== Xenopus tropicalis atp5pd ATP synthase subunit d, mitochondrial ==

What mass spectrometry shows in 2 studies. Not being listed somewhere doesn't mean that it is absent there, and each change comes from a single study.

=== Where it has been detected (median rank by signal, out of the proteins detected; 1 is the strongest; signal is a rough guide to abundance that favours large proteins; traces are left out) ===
- embryo [#340 of 1900 (1 study)]
- toe tip [#520 of 2300 (1 study)]
- back skin [#590 of 2100 (1 study)]
- toe tip with claw [#850 of 2100 (1 study)]

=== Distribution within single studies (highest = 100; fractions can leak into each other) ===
- toe tip 100, back skin 89, toe tip with claw 46